# Phosphatidylinositol-3-phosphatase SAC1 (SACM1L), Homo sapiens (entries 1 to 253 of 1013)

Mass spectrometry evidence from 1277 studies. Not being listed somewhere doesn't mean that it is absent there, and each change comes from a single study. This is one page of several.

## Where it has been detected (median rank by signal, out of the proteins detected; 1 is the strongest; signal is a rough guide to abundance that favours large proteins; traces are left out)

Huh7 cells (Homo sapiens with MERS coronavirus)  no. 320 of 6900 (1 study)
NCI-H660 cells  no. 390 of 9500 (1 study)
intestine  no. 210 of 2600 (1 study)
oocytes  no. 180 of 1900 (1 study)
blood platelets  no. 220 of 2600 (4 studies, 200 to 250)
cervical squamous cell carcinoma cells  no. 370 of 6300 (1 study)
platelets  no. 260 of 3100 (7 studies, 99 to 640)
fibroblasts (Homo sapiens with Human betaherpesvirus 5)  no. 410 of 6900 (1 study)
pleura  no. 370 of 5500 (1 study)
Huh7 cells (Homo sapiens with SARS coronavirus)  no. 440 of 6500 (1 study)
2-cell embryo  no. 440 of 6100 (1 study)
synovial membrane  no. 500 of 7000 (1 study)
induced hepatocytes  no. 460 of 5900 (1 study)
glioma stem cells  no. 520 of 7000 (3 studies, 420 to 2600)
MNT-1 cells  no. 490 of 5800 (2 studies, 450 to 530)
hepatic stellate cells  no. 520 of 6400 (1 study)
OMM2.3 cells  no. 380 of 3300 (1 study)
acute myeloid leukemia cells  no. 440 of 4300 (1 study)
skin-derived mast cells  no. 440 of 4100 (1 study)
blood  no. 410 of 3400 (1 study)
cultured cancer cells  no. 640 of 8300 (1 study)
MDA-MB-231-LM2 cells  no. 530 of 5600 (1 study)
K029A cells  no. 580 of 6600 (1 study)
THP-1 macrophages (Homo sapiens with Vaccinia virus)  no. 610 of 7200 (1 study)
U1 cells (Homo sapiens with Human immunodeficiency virus 1)  no. 580 of 6400 (1 study)
kidney tubules  no. 510 of 5000 (1 study)
mesangial cells  no. 600 of 6800 (1 study)
OV231 cells  no. 640 of 7200 (1 study)
Huh7 cells (Homo sapiens with Severe acute respiratory syndrome coronavirus 2)  no. 660 of 7600 (1 study)
valve interstitial cells  no. 660 of 7600 (1 study)
skin mast cells  no. 420 of 2900 (1 study)
CD8+ CAR-T cells  no. 630 of 6400 (1 study)
Hs 578T cells  no. 610 of 5800 (1 study)
liver sinusoidal endothelial cells  no. 670 of 6800 (1 study)
NB1 cells  no. 760 of 8300 (2 studies, 190 to 1300)
osteoblasts  no. 700 of 7100 (1 study)
SK-BR-3 cells  no. 630 of 5600 (1 study)
adipose tissue mast cells  no. 460 of 3000 (1 study)
proximal tubular epithelial cells  no. 670 of 6400 (1 study)
iPSC-derived cardiac cells  no. 700 of 6800 (1 study)
vertebra bone marrow  no. 620 of 5400 (1 study)
D283 Med cells  no. 840 of 9600 (1 study)
blood neutrophils  no. 510 of 3500 (10 studies, middle half 470 to 550)
monocytes (Homo sapiens with Zika virus)  no. 470 of 2800 (1 study)
bladder cancer cell lines  no. 620 of 4900 (1 study)
peripheral blood leukemia cells  no. 680 of 5600 (3 studies, 660 to 690)
CD4+CCR6+ T cells  no. 650 of 5000 (1 study)
craniopharyngioma  no. 550 of 3600 (1 study)
midbrain organoids  no. 740 of 6300 (1 study)
CD4+ CAR-T cells  no. 660 of 5100 (1 study)
peripheral blood AML blasts  no. 700 of 5500 (1 study)
VCaP cells  no. 750 of 6300 (2 studies, 700 to 800)
UPMM2 cells  no. 520 of 3000 (1 study)
astrocytes (Homo sapiens with Human immunodeficiency virus 1 with Severe acute respiratory syndrome coronavirus 2)  no. 720 of 5600 (1 study)
neutrophils  no. 540 of 3100 (4 studies, 260 to 820)
retinal pigment epithelium  no. 820 of 7100 (1 study)
HFFF2 cells (Homo sapiens with Human betaherpesvirus 5)  no. 810 of 6800 (1 study)
germinal vesicle oocytes  no. 760 of 6000 (1 study)
HFF-1 cells (Homo sapiens with Human betaherpesvirus 5)  no. 700 of 5100 (1 study)
peripheral blood mononuclear cells  no. 770 of 5900 (5 studies, 320 to 1300)
glioblastoma stem cells  no. 540 of 2900 (2 studies, 290 to 790)
PEO1 cells  no. 790 of 6300 (1 study)
NUGC-4 cells  no. 480 of 2300 (1 study)
pancreatic neuroendocrine neoplasm  no. 850 of 7000 (1 study)
pelvis bone marrow  no. 760 of 5500 (1 study)
occipital artery  no. 670 of 4200 (1 study)
femoral artery  no. 630 of 3600 (1 study)
stem cell-derived cerebral organoids  no. 780 of 5600 (1 study)
UPMM3 cells  no. 600 of 3200 (1 study)
1411H cells  no. 480 of 2100 (1 study)
nasal mucosa  no. 670 of 4000 (1 study)
kidney tubular epithelial cells  no. 1000 of 9200 (1 study)
urothelial tumor cells  no. 650 of 3700 (1 study)
T2 cells  no. 730 of 4700 (1 study)
ML-2 cells  no. 820 of 5800 (1 study)
astrocytes (Homo sapiens with Severe acute respiratory syndrome coronavirus 2)  no. 800 of 5600 (1 study)
GP2d cells  no. 850 of 6200 (1 study)
pancreatic islets  no. 740 of 4700 (3 studies, 700 to 1700)
TEX cells  no. 890 of 6800 (1 study)
SaOS-2 cells  no. 900 of 7000 (1 study)
infected red blood cells (Plasmodium falciparum with Homo sapiens)  no. 470 of 1900 (1 study)
prefrontal cortex  no. 1000 of 8500 (1 study)
BT-20 cells  no. 850 of 6000 (2 studies, 640 to 1100)
SU.86.86 cells  no. 980 of 7900 (1 study)
CD8+ T cell clones  no. 590 of 2800 (1 study)
temporal artery  no. 720 of 4200 (1 study)
ME-1 cells  no. 850 of 5800 (1 study)
iPSC-derived cardioids  no. 750 of 4600 (1 study)
ovarian clear cell carcinoma cells  no. 870 of 6100 (1 study)
organotypic epidermis  no. 920 of 6700 (1 study)
urothelial tumoroids  no. 700 of 3800 (1 study)
MEL202 R625G-DEG cells  no. 1000 of 7900 (1 study)
MEG-01 cells  no. 970 of 7300 (2 studies, 650 to 1300)
low-density neutrophils  no. 650 of 3200 (1 study)
temporal cortex  no. 790 of 4800 (2 studies, 780 to 810)
KYSE-270 cells  no. 1000 of 8300 (1 study)
patient-derived tumoroids  no. 940 of 6600 (1 study)
HFFF2 cells  no. 950 of 6700 (1 study)
WM239A cells  no. 990 of 7200 (1 study)
bile duct  no. 790 of 4600 (1 study)
Purkinje cells  no. 680 of 3400 (1 study)
TT cells  no. 1100 of 8100 (1 study)
breast cell lines  no. 570 of 2300 (1 study)
293T cells (Homo sapiens with Severe acute respiratory syndrome coronavirus 2)  no. 1000 of 7600 (1 study)
H460 cells  no. 960 of 6500 (1 study)
PC-3 cells  no. 900 of 5800 (10 studies, middle half 730 to 1200)
N/TERT-1 keratinocytes  no. 990 of 6900 (1 study)
HCCLM3 cells  no. 930 of 5800 (1 study)
HSMM-C3 cells  no. 790 of 4100 (1 study)
urothelial cells  no. 1100 of 7500 (1 study)
RT-112 cells  no. 630 of 2600 (1 study)
SNU-423 cells  no. 1000 of 6600 (1 study)
THP-1 cells (Homo sapiens with Semliki Forest virus)  no. 870 of 4900 (1 study)
PSN1 cells  no. 1200 of 8900 (1 study)
Ewing sarcoma xenograft tumors (Homo sapiens with Mus musculus)  no. 930 of 5600 (1 study)
urothelial cells (Homo sapiens with BK polyomavirus)  no. 1100 of 7500 (1 study)
peripheral blood leukocytes  no. 800 of 4100 (1 study)
BT-549 cells  no. 1000 of 7000 (3 studies, 660 to 2200)
SW1463 cells  no. 1200 of 8600 (1 study)
bone marrow plasma cells  no. 890 of 4900 (2 studies, 820 to 960)
GAMG cells  no. 1100 of 7000 (2 studies, 840 to 1300)
adipocytes  no. 770 of 3700 (2 studies, 720 to 830)
U937 cells  no. 930 of 5400 (6 studies, 540 to 1900)
giant cell tumor of bone cells  no. 1100 of 7000 (1 study)
293T cells  no. 940 of 5400 (2 studies, 900 to 980)
hESC-derived organoids  no. 1100 of 7200 (1 study)
MFM223 and MDA-MB-231 cells  no. 1100 of 6900 (1 study)
SK-MEL-28 cells  no. 1100 of 7000 (2 studies, 740 to 1400)
T-REx-293 cells  no. 1100 of 7100 (2 studies, 810 to 1400)
OVCAR-3 cells  no. 1200 of 8700 (2 studies, 680 to 1700)
thrombus  no. 550 of 1800 (2 studies, 270 to 820)
MKN45 cells  no. 640 of 2400 (1 study)
osteosarcoma cells  no. 1100 of 7100 (1 study)
meibomian gland carcinoma cells  no. 800 of 3800 (1 study)
trophectoderm-like cells  no. 1200 of 8600 (1 study)
lung alveoli  no. 540 of 1700 (1 study)
Kasumi-1 cells  no. 960 of 5200 (2 studies, 710 to 1200)
cancer-associated fibroblasts  no. 1100 of 6700 (2 studies, 880 to 1300)
LS180 cells  no. 1400 of 11000 (1 study)
anterior lens capsule  no. 990 of 5500 (1 study)
induced pluripotent stem cells  no. 1200 of 7300 (18 studies, middle half 970 to 1600)
iPSC-derived neuronal cells  no. 1200 of 7600 (1 study)
THP-1 macrophages  no. 940 of 4800 (8 studies, middle half 820 to 1100)
exocrine pancreas  no. 1000 of 5800 (2 studies, 800 to 1300)
MV4-11 cells  no. 1100 of 6300 (6 studies, 640 to 1500)
placental villi (Homo sapiens with Zika virus)  no. 780 of 3200 (1 study)
PLB-985 cells  no. 1100 of 5900 (1 study)
HFFF-TERT fibroblasts (Homo sapiens with Human betaherpesvirus 5)  no. 1200 of 7000 (2 studies, 1000 to 1300)
fibroblasts  no. 1000 of 5700 (6 studies, 630 to 1500)
TIG-3 cells  no. 1100 of 6700 (1 study)
SKM-1 cells  no. 1100 of 6000 (1 study)
Hep3B2.1-7 cells  no. 1100 of 6600 (1 study)
T47D cells  no. 850 of 3800 (7 studies, 600 to 1800)
iPSC-derived neural cells  no. 1300 of 8300 (1 study)
THP-1 cells  no. 940 of 4400 (19 studies, middle half 700 to 1200)
pericytes  no. 1100 of 6500 (1 study)
iris  no. 740 of 2800 (1 study)
LNCaP cells  no. 1000 of 5000 (8 studies, middle half 880 to 1300)
LGG275 astrocytoma cells  no. 1000 of 5300 (1 study)
Ishikawa cells  no. 1000 of 5400 (2 studies, 760 to 1300)
pancreas  no. 970 of 4500 (5 studies, 880 to 2000)
exocrine pancreas parenchyma  no. 710 of 2500 (1 study)
RD cells  no. 1300 of 7700 (2 studies, 930 to 1600)
Jurkat cells  no. 1200 of 6500 (14 studies, middle half 1000 to 1500)
microglia  no. 1200 of 7200 (1 study)
cardiac microtissue  no. 830 of 3300 (1 study)
SNU-C5 cells (Homo sapiens with Escherichia coli)  no. 1400 of 9100 (1 study)
T cells  no. 950 of 4200 (6 studies, 730 to 1400)
iPSC-derived cardiomyocyte differentiation culture  no. 960 of 4400 (1 study)
KM12L4a cells  no. 1100 of 5600 (1 study)
MCF7 and T47D cells  no. 1300 of 7400 (1 study)
diffuse intrinsic pontine glioma cells  no. 750 of 2600 (1 study)
NALM-6 cells  no. 1300 of 8100 (1 study)
iPSC-derived microglia  no. 1200 of 6500 (3 studies, 950 to 1200)
U-87 MG cells  no. 1100 of 5200 (4 studies, 380 to 1400)
monocyte-derived macrophages  no. 980 of 4300 (9 studies, middle half 770 to 1300)
tumor  no. 1200 of 6200 (1 study)
jejunal enterocytes  no. 1200 of 6200 (1 study)
BT-474 cells  no. 1300 of 7700 (2 studies, 910 to 1700)
hepatic progenitor cells  no. 870 of 3400 (1 study)
T-ALL cells  no. 1000 of 4800 (2 studies, 660 to 1400)
LNCaP AI cells  no. 1200 of 6700 (1 study)
placental villi  no. 860 of 3200 (1 study)
SiHa cells (Homo sapiens with Human papillomavirus type 16)  no. 940 of 3900 (1 study)
sperm  no. 1000 of 4500 (6 studies, 440 to 1400)
KG-1 cells  no. 1200 of 6000 (1 study)
H1299 cells  no. 1300 of 7300 (3 studies, 1200 to 2800)
liver spheroids  no. 910 of 3600 (2 studies, 900 to 930)
Flp-In T-REx 293 cells  no. 1400 of 8300 (1 study)
dentate gyrus  no. 1100 of 4900 (1 study)
UPMD2 cells  no. 860 of 3200 (1 study)
HCT-15 cells  no. 1100 of 5400 (1 study)
embryonic stem cells  no. 1300 of 7100 (6 studies, 810 to 1600)
CD4+ T cells  no. 1100 of 5200 (4 studies, 450 to 1300)
BLM cells  no. 1400 of 7700 (1 study)
BE(2)-C cells  no. 1300 of 7400 (1 study)
CHP-212 cells  no. 680 of 1900 (1 study)
macrophages  no. 940 of 3600 (2 studies, 410 to 1500)
Calu-3 cells  no. 1300 of 7400 (2 studies, 980 to 1700)
iPSC-derived endothelial cells  no. 1300 of 6700 (1 study)
NB4 cells  no. 1100 of 4900 (2 studies, 930 to 1300)
kidney tubulointerstitium  no. 1300 of 6800 (1 study)
esophagus  no. 1100 of 4600 (4 studies, 860 to 2000)
Mono-Mac-6 cells  no. 1200 of 6000 (1 study)
SNU-C5 cells  no. 1400 of 8000 (1 study)
bone marrow stromal stem cells  no. 950 of 3700 (1 study)
pheochromocytoma cells  no. 950 of 3600 (1 study)
KMS-34 cells  no. 1100 of 4700 (1 study)
iPSC-derived retinal pigment epithelium  no. 1400 of 7600 (1 study)
visceral adipose tissue  no. 770 of 2400 (2 studies, 730 to 800)
HAP1 cells  no. 1300 of 7100 (10 studies, middle half 1000 to 1500)
bone marrow  no. 980 of 3800 (2 studies, 890 to 1100)
HL-60 cells  no. 1200 of 5400 (5 studies, 580 to 1800)
kidney cortex  no. 1100 of 4600 (2 studies)
placenta barrier model  no. 1300 of 7000 (1 study)
AML cells  no. 1200 of 5800 (4 studies, 840 to 1400)
perirhinal cortex  no. 1100 of 4900 (1 study)
OCI-AML2 cells  no. 1200 of 5200 (2 studies, 1100 to 1200)
Mast97 cells  no. 1500 of 8700 (1 study)
intermediate monocytes  no. 1000 of 4100 (1 study)
prostate cancer cells  no. 1500 of 8400 (2 studies, 1200 to 1700)
A549-hACE2 cells (Homo sapiens with Severe acute respiratory syndrome coronavirus 2)  no. 1300 of 6700 (1 study)
entorhinal cortex  no. 1100 of 4800 (1 study)
Caco-2 cells  no. 1100 of 4500 (5 studies, 710 to 2000)
bone marrow mesenchymal stromal cells  no. 1100 of 4800 (2 studies, 970 to 1300)
cancer cell lines  no. 1300 of 6900 (2 studies)
MOLT-4 cells  no. 1200 of 5600 (2 studies, 820 to 1600)
granulosa cells  no. 1000 of 4000 (4 studies, 880 to 1500)
intestinal organoid monolayers (Homo sapiens with microbial community)  no. 1300 of 6300 (1 study)
bone marrow mesenchymal stem cells  no. 1200 of 5500 (2 studies, 940 to 1500)
SW620 cells  no. 1300 of 6800 (3 studies, 1200 to 2100)
ovarian carcinoma  no. 1100 of 4400 (1 study)
KCNR cells  no. 1500 of 8700 (1 study)
articular chondrocytes  no. 1400 of 7200 (1 study)
SET-2 cells  no. 1300 of 5900 (1 study)
PC-3 and PC-3M cells  no. 830 of 2600 (1 study)
LS1034 cells  no. 1400 of 7900 (1 study)
prostate tumor orthograft (Homo sapiens with Mus musculus)  no. 890 of 3000 (1 study)
colon goblet cells  no. 1300 of 6800 (1 study)
COR-L24 cells  no. 1500 of 8500 (1 study)
limbal epithelial stem cells  no. 1100 of 4100 (1 study)
A549-hACE2 cells  no. 1300 of 6700 (1 study)
trigeminal ganglion  no. 790 of 2300 (1 study)
CD34+ bone marrow cells  no. 1100 of 4100 (1 study)
ARPE-19 cells  no. 1300 of 6600 (2 studies, 1200 to 1400)
BJ fibroblasts  no. 830 of 2500 (1 study)
induced regulatory T cells  no. 980 of 3500 (1 study)
leukemic stem/progenitor cells  no. 1500 of 7800 (1 study)
fibroblasts (Homo sapiens with Murine respirovirus)  no. 1400 of 7300 (1 study)
synovial fibroblasts  no. 1300 of 6000 (1 study)
skull bone marrow  no. 1100 of 4300 (1 study)
PL-21 cells  no. 1300 of 5700 (1 study)
medulloblastoma tumor  no. 1500 of 8300 (1 study)